RCL1 – rRNA processing protein RCL1, Saccharomyces cerevisiae [Q08096]

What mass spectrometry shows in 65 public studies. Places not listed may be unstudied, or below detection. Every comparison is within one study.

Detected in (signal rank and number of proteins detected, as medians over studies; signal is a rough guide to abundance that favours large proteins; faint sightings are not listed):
  cultured cells [rank 1400 of 3500 (55 studies, middle half 1100 to 1600)]

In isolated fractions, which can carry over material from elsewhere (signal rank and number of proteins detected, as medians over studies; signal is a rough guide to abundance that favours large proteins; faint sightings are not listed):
  cultured cells, chromatin [rank 410 of 4300 (2 studies, 370 to 450)]
  cultured cells, 78,000 g pellet [rank 590 of 2800 (1 study)]
  cultured cells, ribosomes [rank 560 of 1900 (1 study)]
  cultured cells, 24,000 g pellet [rank 890 of 3400 (1 study)]
  cultured cells, mitochondria [rank 890 of 3000 (1 study)]

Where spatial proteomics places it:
  nucleus [yeast cells]

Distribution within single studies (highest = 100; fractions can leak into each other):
  fractions of cultured cells: crude membranes 100, whole 49, ER membranes, Rtn1 immunoisolation 43, carbonate-washed membranes 28
  fractions of cultured cells: 78,000 g pellet 100, 24,000 g pellet 70, 1,000 g pellet 56, cytosol 51, down to 6,000 g pellet 35

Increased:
  2 h recovery vs YPE growth, wild type [Saccharomyces cerevisiae cells]: 1.7× (n=3)

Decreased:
  tunicamycin (4 h) vs untreated [wild-type Saccharomyces cerevisiae cells grown in SCD medium]: 2.2× (n=4)
  tunicamycin (4 h) vs untreated, in rpn4 deletion cells [wild-type Saccharomyces cerevisiae cells grown in SCD medium]: 1.7× (n=4)
  nitrogen limitation (C/N 30) vs carbon limitation [Saccharomyces cerevisiae chemostat cultures at dilution rate 0.2 per hour]: 1.5× (n=2)
  nitrogen limitation (C/N 50) vs carbon limitation [Saccharomyces cerevisiae chemostat cultures at dilution rate 0.2 per hour]: 1.8× (n=2)
  nitrogen limitation (C/N 115) vs carbon limitation [Saccharomyces cerevisiae chemostat cultures at dilution rate 0.2 per hour]: 2.2× (n=2)
  Zeocin vs untreated, in wild-type cells [chromatin fraction of alpha-factor G1-arrested Saccharomyces cerevisiae cells]: 2.1× (n=3)

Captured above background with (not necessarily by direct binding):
  telomeric DNA bait vs control DNA bait pull-down [pull-downs with DNA baits from soluble protein extracts of wild-type Saccharomyces cerevisiae cells]: 4.1× (n=4)
  eGFP-Atg8 pull-down (wild-type Ede1) vs untagged control [anti-GFP pull-downs from rapamycin-treated Saccharomyces cerevisiae cells]: 17× (n=4)
  eGFP-Atg8 pull-down (Ede1 AIM mutant) vs untagged control [anti-GFP pull-downs from rapamycin-treated Saccharomyces cerevisiae cells]: 26× (n=4)
  Lsm1-TAP pull-down vs total extract [TAP-tag purifications from Saccharomyces cerevisiae cells vs total protein extract of Saccharomyces cerevisiae cells]: quantified only in Lsm1 pull-down (n=3)
  Lsm7-TAP pull-down vs total extract [TAP-tag purifications from Saccharomyces cerevisiae cells vs total protein extract of Saccharomyces cerevisiae cells]: quantified only in Lsm7 pull-down (n=3)
  Prp43-TAP pull-down vs untagged control pull-down [TAP pull-downs from Saccharomyces cerevisiae BY4741 cells grown in YPD]: 4.9× (n=4)
  Pwp2-GFP pull-down vs GFP alone, both with empty vector [GFP-Trap pull-downs from baker's yeast cells]: quantified only in Pwp2 ev (n=4)
  Pwp2-GFP pull-down vs GFP alone, both with b2-DHFR clogger induced [GFP-Trap pull-downs from baker's yeast cells]: quantified only in Pwp2 clogger (n=4)
  Utp18-GFP pull-down vs GFP alone, both with empty vector [GFP-Trap pull-downs from baker's yeast cells]: quantified only in Utp18 ev (n=4)
  Utp18-GFP pull-down vs GFP alone, both with b2-DHFR clogger induced [GFP-Trap pull-downs from baker's yeast cells]: quantified only in Utp18 clogger (n=4)

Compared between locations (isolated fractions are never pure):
  pellet vs supernatant fraction, unstressed [high-speed sedimentation fractions of cross-linked lysate of Saccharomyces cerevisiae cells expressing Myc-tagged Tpk3]: 5× higher (n=3)
  Rtn1-isolated ER membranes vs whole cell lysate [Saccharomyces cerevisiae cells expressing Rtn1 bait grown in SCD complete medium]: 2.4× lower (n=3)